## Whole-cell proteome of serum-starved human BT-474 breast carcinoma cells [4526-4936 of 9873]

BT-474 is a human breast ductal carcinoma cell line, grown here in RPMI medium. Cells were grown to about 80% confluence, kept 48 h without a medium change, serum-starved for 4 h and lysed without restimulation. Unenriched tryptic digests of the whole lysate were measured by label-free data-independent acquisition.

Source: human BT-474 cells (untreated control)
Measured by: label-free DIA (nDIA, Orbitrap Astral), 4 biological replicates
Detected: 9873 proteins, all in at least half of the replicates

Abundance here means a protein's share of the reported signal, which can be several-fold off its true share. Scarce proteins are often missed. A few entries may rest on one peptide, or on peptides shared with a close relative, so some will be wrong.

| rank | gene | accession | share (ppm) |
| --- | --- | --- | --- |
| 4526 | INTS14 | Q96SY0 | 23 |
| 4527 | RPS19BP1 | Q86WX3 | 23 |
| 4528 | TSPAN14 | Q8NG11 | 23 |
| 4529 | SIRT3 | Q9NTG7 | 23 |
| 4530 | SNX18 | Q96RF0 | 23 |
| 4531 | CYTH2 | Q99418 | 23 |
| 4532 | ADAM9 | Q13443 | 23 |
| 4533 | ABCD2 | Q9UBJ2 | 23 |
| 4534 | FNBP4 | Q8N3X1 | 23 |
| 4535 | UBAP1 | Q9NZ09 | 23 |
| 4536 | NADSYN1 | Q6IA69 | 23 |
| 4537 | MED30 | Q96HR3 | 23 |
| 4538 | H3-3A | P84243 | 23 |
| 4539 | PXDN | Q92626 | 23 |
| 4540 | BLOC1S3 | Q6QNY0 | 23 |
| 4541 | ZNF668 | Q96K58 | 23 |
| 4542 | PANK3 | Q9H999 | 23 |
| 4543 | MGMT | P16455 | 23 |
| 4544 | LMX1B | O60663 | 23 |
| 4545 | UBE2Q2 | Q8WVN8 | 23 |
| 4546 | ATG2A | Q2TAZ0 | 23 |
| 4547 | NCK2 | O43639 | 23 |
| 4548 | SMC6 | Q96SB8 | 23 |
| 4549 | ZC3H18 | Q86VM9 | 23 |
| 4550 | RNGTT | O60942 | 23 |
| 4551 | PDPK2P | Q6A1A2 | 23 |
| 4552 | RALGAPB | Q86X10 | 23 |
| 4553 | TMEM50B | P56557 | 23 |
| 4554 | MARK3 | P27448 | 23 |
| 4555 | MAP3K20 | Q9NYL2 | 23 |
| 4556 | SLC6A14 | Q9UN76 | 23 |
| 4557 | CUSTOS | Q96C57 | 23 |
| 4558 | SMAD4 | Q13485 | 23 |
| 4559 | GSKIP | Q9P0R6 | 23 |
| 4560 | MIDEAS | Q6PJG2 | 23 |
| 4561 | NOM1 | Q5C9Z4 | 23 |
| 4562 | ZFP91 | Q96JP5 | 23 |
| 4563 | ACBD6 | Q9BR61 | 23 |
| 4564 | OVCA2 | Q8WZ82 | 23 |
| 4565 | ELP6 | Q0PNE2 | 23 |
| 4566 | ERG28 | Q9UKR5 | 23 |
| 4567 | PCLAF | Q15004 | 23 |
| 4568 | C17orf75 | Q9HAS0 | 23 |
| 4569 | SUOX | P51687 | 23 |
| 4570 | RNF185 | Q96GF1 | 23 |
| 4571 | MTR | Q99707 | 23 |
| 4572 | QSOX1 | O00391 | 23 |
| 4573 | PNISR | Q8TF01 | 23 |
| 4574 | CASP7 | P55210 | 23 |
| 4575 | WDR37 | Q9Y2I8 | 23 |
| 4576 | GATA3 | P23771 | 23 |
| 4577 | SH3PXD2B | A1X283 | 23 |
| 4578 | ASPM | Q8IZT6 | 23 |
| 4579 | ZWINT | O95229 | 23 |
| 4580 | AMZ2 | Q86W34 | 23 |
| 4581 | PIAS2 | O75928 | 23 |
| 4582 | HDAC3 | O15379 | 23 |
| 4583 | YIPF4 | Q9BSR8 | 23 |
| 4584 | TSPAN15 | O95858 | 23 |
| 4585 | AGRN | O00468 | 23 |
| 4586 | CHCHD7 | Q9BUK0 | 23 |
| 4587 | CBL | P22681 | 23 |
| 4588 | PTPN9 | P43378 | 23 |
| 4589 | TRIM24 | O15164 | 23 |
| 4590 | PSMG4 | Q5JS54 | 22 |
| 4591 | MED25 | Q71SY5 | 22 |
| 4592 | SLC25A17 | O43808 | 22 |
| 4593 | RAMAC | Q9BTL3 | 22 |
| 4594 | CGN | Q9P2M7 | 22 |
| 4595 | WDR4 | P57081 | 22 |
| 4596 | ARG2 | P78540 | 22 |
| 4597 | TMEM192 | Q8IY95 | 22 |
| 4598 | SMARCAD1 | Q9H4L7 | 22 |
| 4599 | CLCN2 | P51788 | 22 |
| 4600 | THAP11 | Q96EK4 | 22 |
| 4601 | TRIM26 | Q12899 | 22 |
| 4602 | ENPP1 | P22413 | 22 |
| 4603 | INTS8 | Q75QN2 | 22 |
| 4604 | TRPS1 | Q9UHF7 | 22 |
| 4605 | NDUFV3 | P56181 | 22 |
| 4606 | CCDC71L | Q8N9Z2 | 22 |
| 4607 | NGLY1 | Q96IV0 | 22 |
| 4608 | EYA3 | Q99504 | 22 |
| 4609 | SDE2 | Q6IQ49 | 22 |
| 4610 | PRKCA | P17252 | 22 |
| 4611 | THADA | Q6YHU6 | 22 |
| 4612 | SFXN4 | Q6P4A7 | 22 |
| 4613 | RRAGB | Q5VZM2 | 22 |
| 4614 | SERF2 | P84101 | 22 |
| 4615 | SKA1 | Q96BD8 | 22 |
| 4616 | TANC1 | Q9C0D5 | 22 |
| 4617 | ICMT | O60725 | 22 |
| 4618 | TIMM10 | P62072 | 22 |
| 4619 | HELZ | P42694 | 22 |
| 4620 | RBBP6 | Q7Z6E9 | 22 |
| 4621 | SLC2A10 | O95528 | 22 |
| 4622 | IFT57 | Q9NWB7 | 22 |
| 4623 | STBD1 | O95210 | 22 |
| 4624 | HSCB | Q8IWL3 | 22 |
| 4625 | TBC1D1 | Q86TI0 | 22 |
| 4626 | RAD18 | Q9NS91 | 22 |
| 4627 | TGFBRAP1 | Q8WUH2 | 22 |
| 4628 | HEMK2 | Q9Y5N5 | 22 |
| 4629 | DSCC1 | Q9BVC3 | 22 |
| 4630 | PISD | Q9UG56 | 22 |
| 4631 | TEAD1 | P28347 | 22 |
| 4632 | DLX3 | O60479 | 22 |
| 4633 | SPG21 | Q9NZD8 | 22 |
| 4634 | MIOS | Q9NXC5 | 22 |
| 4635 | BOD1L1 | Q8NFC6 | 22 |
| 4636 | SLC9A1 | P19634 | 22 |
| 4637 | EIF4ENIF1 | Q9NRA8 | 22 |
| 4638 | B3GAT3 | O94766 | 22 |
| 4639 | TBC1D22A | Q8WUA7 | 22 |
| 4640 | MT-ND2 | P03891 | 22 |
| 4641 | EZH2 | Q15910 | 22 |
| 4642 | TEX2 | Q8IWB9 | 22 |
| 4643 | SFT2D3 | Q587I9 | 22 |
| 4644 | PLEKHA6 | Q9Y2H5 | 22 |
| 4645 | CADM1 | Q9BY67 | 22 |
| 4646 | TMEM126B | Q8IUX1 | 22 |
| 4647 | PRCC | Q92733 | 22 |
| 4648 | DIAPH2 | O60879 | 22 |
| 4649 | ARHGEF18 | A0A590UK10 | 22 |
| 4650 | PDK1 | Q15118 | 22 |
| 4651 | ALG1 | Q9BT22 | 22 |
| 4652 | RILPL1 | Q5EBL4 | 22 |
| 4653 | MRPS21 | P82921 | 22 |
| 4654 | WWC3 | Q9ULE0 | 22 |
| 4655 | HEATR5B | Q9P2D3 | 22 |
| 4656 | MTMR1 | Q13613 | 22 |
| 4657 | AFF4 | Q9UHB7 | 22 |
| 4658 | BCL7C | Q8WUZ0 | 22 |
| 4659 | ARHGAP32 | A7KAX9 | 22 |
| 4660 | SPECC1L | Q69YQ0 | 22 |
| 4661 | PCYOX1L | Q8NBM8 | 22 |
| 4662 | IMPA2 | O14732 | 22 |
| 4663 | KIDINS220 | Q9ULH0 | 22 |
| 4664 | APTX | Q7Z2E3 | 22 |
| 4665 | ERLEC1 | Q96DZ1 | 22 |
| 4666 | D2HGDH | Q8N465 | 22 |
| 4667 | TWSG1 | Q9GZX9 | 22 |
| 4668 | TRPC4AP | Q8TEL6 | 22 |
| 4669 | RAPH1 | Q70E73 | 22 |
| 4670 | FNBP1 | Q96RU3 | 22 |
| 4671 | PDLIM3 | Q53GG5 | 22 |
| 4672 | SKA3 | Q8IX90 | 22 |
| 4673 | SLC16A3 | O15427 | 22 |
| 4674 | ARHGEF17 | Q96PE2 | 22 |
| 4675 | MGP | P08493 | 22 |
| 4676 | ADCK5 | Q3MIX3 | 22 |
| 4677 | MAP2 | P11137 | 22 |
| 4678 | INTS12 | Q96CB8 | 22 |
| 4679 | BRAF | P15056 | 22 |
| 4680 | DTX3L | Q8TDB6 | 22 |
| 4681 | TRAF6 | Q9Y4K3 | 22 |
| 4682 | ZCCHC9 | Q8N567 | 22 |
| 4683 | TRAPPC11 | Q7Z392 | 22 |
| 4684 | RALGAPA1 | Q6GYQ0 | 22 |
| 4685 | PIP5K1A | Q99755 | 22 |
| 4686 | HOOK1 | Q9UJC3 | 22 |
| 4687 | BRD8 | Q9H0E9 | 22 |
| 4688 | RABL3 | Q5HYI8 | 22 |
| 4689 | PARD6B | Q9BYG5 | 22 |
| 4690 | RPP40 | O75818 | 22 |
| 4691 | ZNF706 | Q9Y5V0 | 22 |
| 4692 | CLN6 | Q9NWW5 | 22 |
| 4693 | SPAST | Q9UBP0 | 22 |
| 4694 | YTHDC2 | Q9H6S0 | 22 |
| 4695 | FOCAD | Q5VW36 | 22 |
| 4696 | TRMT11 | Q7Z4G4 | 22 |
| 4697 | ZNF512B | Q96KM6 | 22 |
| 4698 | RRP36 | Q96EU6 | 22 |
| 4699 | DCTN6 | O00399 | 21 |
| 4700 | AAGAB | Q6PD74 | 21 |
| 4701 | PEX13 | Q92968 | 21 |
| 4702 | H2AX | P16104 | 21 |
| 4703 | CHCHD1 | Q96BP2 | 21 |
| 4704 | EAF1 | Q96JC9 | 21 |
| 4705 | MT-ND5 | P03915 | 21 |
| 4706 | SIRT2 | Q8IXJ6 | 21 |
| 4707 | PHF14 | O94880 | 21 |
| 4708 | GTF2A1L | Q9UNN4 | 21 |
| 4709 | RRAS2 | P62070 | 21 |
| 4710 | KIF3A | Q9Y496 | 21 |
| 4711 | CHKA | P35790 | 21 |
| 4712 | RASGRF2 | O14827 | 21 |
| 4713 | USP34 | Q70CQ2 | 21 |
| 4714 | VRK2 | Q86Y07 | 21 |
| 4715 | MTM1 | Q13496 | 21 |
| 4716 | PMS2 | P54278 | 21 |
| 4717 | MACO1 | Q8N5G2 | 21 |
| 4718 | ARL2BP | Q9Y2Y0 | 21 |
| 4719 | MOB2 | Q70IA6 | 21 |
| 4720 | UBE2A | P49459 | 21 |
| 4721 | ARMCX3 | Q9UH62 | 21 |
| 4722 | RAPGEF1 | Q13905 | 21 |
| 4723 | ACP3 | P15309 | 21 |
| 4724 | SAMD4B | Q5PRF9 | 21 |
| 4725 | SFSWAP | Q12872 | 21 |
| 4726 | DYM | Q7RTS9 | 21 |
| 4727 | KDM3A | Q9Y4C1 | 21 |
| 4728 | ZNRF2 | Q8NHG8 | 21 |
| 4729 | TRIM27 | P14373 | 21 |
| 4730 | TNFRSF10B | O14763 | 21 |
| 4731 | SAP30 | O75446 | 21 |
| 4732 | FBXO4 | Q9UKT5 | 21 |
| 4733 | MED13L | Q71F56 | 21 |
| 4734 | P4HA2 | O15460 | 21 |
| 4735 | TRIM11 | Q96F44 | 21 |
| 4736 | CHEK1 | O14757 | 21 |
| 4737 | KIAA0319L | Q8IZA0 | 21 |
| 4738 | DTNBP1 | Q96EV8 | 21 |
| 4739 | GUF1 | Q8N442 | 21 |
| 4740 | PHYH | O14832 | 21 |
| 4741 | FERMT1 | Q9BQL6 | 21 |
| 4742 | INPP5F | Q9Y2H2 | 21 |
| 4743 | DNAJB2 | P25686 | 21 |
| 4744 | URGCP | Q8TCY9 | 21 |
| 4745 | ELOA | Q14241 | 21 |
| 4746 | ZMYM3 | Q14202 | 21 |
| 4747 | PLOD2 | O00469 | 21 |
| 4748 | CCDC117 | Q8IWD4 | 21 |
| 4749 | ZNG1A | Q9BRT8 | 21 |
| 4750 | GTPBP6 | O43824 | 21 |
| 4751 | CNOT4 | O95628 | 21 |
| 4752 | CRB3 | Q9BUF7 | 21 |
| 4753 | MB21D2 | Q8IYB1 | 21 |
| 4754 | THOC7 | Q6I9Y2 | 21 |
| 4755 | GSTCD | Q8NEC7 | 21 |
| 4756 | CCDC90B | Q9GZT6 | 21 |
| 4757 | SP3 | Q02447 | 21 |
| 4758 | FPGT | O14772 | 21 |
| 4759 | HIRA | P54198 | 21 |
| 4760 | MRPL32 | Q9BYC8 | 21 |
| 4761 | AP4S1 | Q9Y587 | 21 |
| 4762 | ZFAND6 | Q6FIF0 | 21 |
| 4763 | CCDC38 | Q502W7 | 21 |
| 4764 | TCN1 | P20061 | 21 |
| 4765 | FYCO1 | Q9BQS8 | 21 |
| 4766 | PPP6R2 | O75170 | 21 |
| 4767 | DNAJC1 | Q96KC8 | 21 |
| 4768 | CTSL | P07711 | 21 |
| 4769 | IKBKB | O14920 | 21 |
| 4770 | ST3GAL4 | Q11206 | 21 |
| 4771 | ZNF830 | Q96NB3 | 21 |
| 4772 | TSEN15 | Q8WW01 | 21 |
| 4773 | FTL | P02792 | 21 |
| 4774 | DPH1 | Q9BZG8 | 21 |
| 4775 | PRPF39 | Q86UA1 | 21 |
| 4776 | NCAM2 | O15394 | 21 |
| 4777 | UQCRH | P07919 | 21 |
| 4778 | ING2 | Q9H160 | 21 |
| 4779 | HPS6 | Q86YV9 | 21 |
| 4780 | GSE1 | Q14687 | 21 |
| 4781 | RELCH | Q9P260 | 21 |
| 4782 | STXBP4 | Q6ZWJ1 | 21 |
| 4783 | AVEN | Q9NQS1 | 21 |
| 4784 | BRD7 | Q9NPI1 | 21 |
| 4785 | F8A1 | P23610 | 21 |
| 4786 | AGAP1 | Q9UPQ3 | 21 |
| 4787 | MADD | Q8WXG6 | 21 |
| 4788 | SLC12A4 | Q9UP95 | 21 |
| 4789 | CRYL1 | Q9Y2S2 | 21 |
| 4790 | NUDT10 | Q8NFP7 | 21 |
| 4791 | SCLY | Q96I15 | 21 |
| 4792 | MIER1 | Q8N108 | 21 |
| 4793 | TMEM230 | Q96A57 | 21 |
| 4794 | PDCD2 | Q16342 | 21 |
| 4795 | SMG9 | Q9H0W8 | 21 |
| 4796 | IKBIP | Q70UQ0 | 21 |
| 4797 | OAS3 | Q9Y6K5 | 21 |
| 4798 | SLC52A2 | Q9HAB3 | 21 |
| 4799 | COX16 | Q9P0S2 | 21 |
| 4800 | DESI1 | Q6ICB0 | 21 |
| 4801 | NUMBL | Q9Y6R0 | 21 |
| 4802 | ASAP1 | Q9ULH1 | 21 |
| 4803 | TMEM131 | Q92545 | 21 |
| 4804 | KIAA1143 | Q96AT1 | 21 |
| 4805 | PLEKHG3 | A1L390 | 21 |
| 4806 | TMEM238 | C9JI98 | 21 |
| 4807 | PARD6G | Q9BYG4 | 21 |
| 4808 | STAT4 | Q14765 | 21 |
| 4809 | ALG9 | Q9H6U8 | 21 |
| 4810 | TTI1 | O43156 | 21 |
| 4811 | GALNT3 | Q14435 | 20 |
| 4812 | OSBPL2 | Q9H1P3 | 20 |
| 4813 | UBIAD1 | Q9Y5Z9 | 20 |
| 4814 | MCMBP | Q9BTE3 | 20 |
| 4815 | SS18 | Q15532 | 20 |
| 4816 | TRMT2A | Q8IZ69 | 20 |
| 4817 | VAMP2 | P63027 | 20 |
| 4818 | MSRB2 | Q9Y3D2 | 20 |
| 4819 | PHACTR4 | Q8IZ21 | 20 |
| 4820 | METTL14 | Q9HCE5 | 20 |
| 4821 | Mgu | P10746 | 20 |
| 4822 | LIMD1 | Q9UGP4 | 20 |
| 4823 | MTERF4 | Q7Z6M4 | 20 |
| 4824 | WDR6 | Q9NNW5 | 20 |
| 4825 | SUN2 | Q9UH99 | 20 |
| 4826 | MTFR1 | Q15390 | 20 |
| 4827 | NEPRO | Q6NW34 | 20 |
| 4828 | CHD1 | O14646 | 20 |
| 4829 | BRIP1 | Q9BX63 | 20 |
| 4830 | AP1S3 | Q96PC3 | 20 |
| 4831 | ENDOG | Q14249 | 20 |
| 4832 | PNPLA6 | Q8IY17 | 20 |
| 4833 | BCL7B | Q9BQE9 | 20 |
| 4834 | PARL | Q9H300 | 20 |
| 4835 | MAX | P61244 | 20 |
| 4836 | DOCK1 | Q14185 | 20 |
| 4837 | OCLN | Q16625 | 20 |
| 4838 | ELOVL5 | Q9NYP7 | 20 |
| 4839 | PUS7L | Q9H0K6 | 20 |
| 4840 | ITSN2 | Q9NZM3 | 20 |
| 4841 | DPY19L1 | Q2PZI1 | 20 |
| 4842 | RSAD1 | Q9HA92 | 20 |
| 4843 | NDUFA1 | O15239 | 20 |
| 4844 | NFKBIB | Q15653 | 20 |
| 4845 | DHRS11 | Q6UWP2 | 20 |
| 4846 | MRGBP | Q9NV56 | 20 |
| 4847 | SEC11C | Q9BY50 | 20 |
| 4848 | USP22 | Q9UPT9 | 20 |
| 4849 | ZNF24 | P17028 | 20 |
| 4850 | PFKFB4 | Q16877 | 20 |
| 4851 | CUL7 | Q14999 | 20 |
| 4852 | CD82 | P27701 | 20 |
| 4853 | SEMA4C | Q9C0C4 | 20 |
| 4854 | EFR3A | Q14156 | 20 |
| 4855 | UBL3 | O95164 | 20 |
| 4856 | SLC25A15 | Q9Y619 | 20 |
| 4857 | XIAP | P98170 | 20 |
| 4858 | NAA30 | Q147X3 | 20 |
| 4859 | NMI | Q13287 | 20 |
| 4860 | DAB2IP | Q5VWQ8 | 20 |
| 4861 | RPAP1 | Q9BWH6 | 20 |
| 4862 | XRCC4 | Q13426 | 20 |
| 4863 | ATM | Q13315 | 20 |
| 4864 | RINT1 | Q6NUQ1 | 20 |
| 4865 | ETFRF1 | Q6IPR1 | 20 |
| 4866 | STX10 | O60499 | 20 |
| 4867 | ZNF609 | O15014 | 20 |
| 4868 | LMO7 | Q8WWI1 | 20 |
| 4869 | HAUS4 | Q9H6D7 | 20 |
| 4870 | KIF3B | O15066 | 20 |
| 4871 | SUSD2 | Q9UGT4 | 20 |
| 4872 | SH3BP1 | Q9Y3L3 | 20 |
| 4873 | RNF31 | Q96EP0 | 20 |
| 4874 | GPATCH8 | Q9UKJ3 | 20 |
| 4875 | GGA3 | Q9NZ52 | 20 |
| 4876 | KAT8 | Q9H7Z6 | 20 |
| 4877 | POGLUT3 | Q7Z4H8 | 20 |
| 4878 | FDX1 | P10109 | 20 |
| 4879 | STX18 | Q9P2W9 | 20 |
| 4880 | KATNA1 | O75449 | 20 |
| 4881 | MED16 | Q9Y2X0 | 20 |
| 4882 | UXT | Q9UBK9 | 20 |
| 4883 | ZDHHC3 | Q9NYG2 | 20 |
| 4884 | SLC27A1 | Q6PCB7 | 20 |
| 4885 | BORCS5 | Q969J3 | 20 |
| 4886 | MECR | Q9BV79 | 20 |
| 4887 | MICU2 | Q8IYU8 | 20 |
| 4888 | TASOR | Q9UK61 | 20 |
| 4889 | CYRIA | Q9H0Q0 | 20 |
| 4890 | KDELR3 | O43731 | 20 |
| 4891 | UQCC6 | Q69YU5 | 20 |
| 4892 | HPDL | Q96IR7 | 20 |
| 4893 | TMEM132A | Q24JP5 | 20 |
| 4894 | SDR39U1 | Q9NRG7 | 20 |
| 4895 | PERP | Q96FX8 | 20 |
| 4896 | ZC3H7A | Q8IWR0 | 20 |
| 4897 | CAPN5 | O15484 | 20 |
| 4898 | ARHGEF5 | Q12774 | 20 |
| 4899 | ICA1 | Q05084 | 20 |
| 4900 | SPATS2L | Q9NUQ6 | 20 |
| 4901 | SGSH | P51688 | 20 |
| 4902 | PEX3 | P56589 | 20 |
| 4903 | ZC3H12C | Q9C0D7 | 20 |
| 4904 | CDCA8 | Q53HL2 | 20 |
| 4905 | NKIRAS2 | Q9NYR9 | 20 |
| 4906 | BAG4 | O95429 | 20 |
| 4907 | SH3KBP1 | Q96B97 | 20 |
| 4908 | ABCC5 | O15440 | 20 |
| 4909 | GCAT | O75600 | 20 |
| 4910 | CCDC137 | Q6PK04 | 20 |
| 4911 | GNG10 | P50151 | 20 |
| 4912 | GDF15 | Q99988 | 20 |
| 4913 | DNAJA4 | Q8WW22 | 20 |
| 4914 | NCAPD3 | P42695 | 20 |
| 4915 | TIMM22 | Q9Y584 | 20 |
| 4916 | TP53BP2 | Q13625 | 20 |
| 4917 | PEX5 | P50542 | 20 |
| 4918 | DHX37 | Q8IY37 | 20 |
| 4919 | RAB29 | O14966 | 20 |
| 4920 | CASKIN2 | Q8WXE0 | 20 |
| 4921 | KLHDC4 | Q8TBB5 | 20 |
| 4922 | PDPK1 | O15530 | 20 |
| 4923 | MAPRE2 | Q15555 | 20 |
| 4924 | DHX34 | Q14147 | 20 |
| 4925 | ZFYVE1 | Q9HBF4 | 20 |
| 4926 | HELZ2 | Q9BYK8 | 20 |
| 4927 | USP13 | Q92995 | 20 |
| 4928 | FAM120C | Q9NX05 | 20 |
| 4929 | MICAL3 | Q7RTP6 | 20 |
| 4930 | AMFR | Q9UKV5 | 20 |
| 4931 | SLC25A32 | Q9H2D1 | 20 |
| 4932 | FPGS | Q05932 | 20 |
| 4933 | RNASEH2B | Q5TBB1 | 20 |
| 4934 | SETDB1 | Q15047 | 19 |
| 4935 | POP4 | O95707 | 19 |
| 4936 | EPB41L1 | Q9H4G0 | 19 |